C4B63_28g114 – Triosephosphate isomerase in Trypanosoma cruzi

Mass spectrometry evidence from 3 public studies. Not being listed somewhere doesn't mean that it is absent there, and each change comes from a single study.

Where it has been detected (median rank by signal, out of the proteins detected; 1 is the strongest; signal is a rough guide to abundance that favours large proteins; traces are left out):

trypomastigotes	#92 of 2300 (1 study)
cultured cells	#240 of 3200 (1 study)
cultured cells (Trypanosoma cruzi with Rattus norvegicus)	#430 of 3100 (1 study)

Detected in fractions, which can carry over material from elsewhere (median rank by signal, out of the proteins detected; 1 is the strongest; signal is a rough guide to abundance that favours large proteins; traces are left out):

cultured cells, soluble fraction	#110 of 2000 (1 study)

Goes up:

cell-derived trypomastigotes vs epimastigotes — Trypanosoma cruzi Sylvio X10 cell culture-derived trypomastigotes from infected H9-C2 cardiomyocyte cultures vs Trypanosoma cruzi Sylvio X10 epimastigotes from axenic culture — 2.6× (n=4)

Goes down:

amastigotes vs epimastigotes — Trypanosoma cruzi Sylvio X10 amastigotes purified from infected H9-C2 cardiomyocyte cultures vs Trypanosoma cruzi Sylvio X10 epimastigotes from axenic culture — 1.5× (n=4)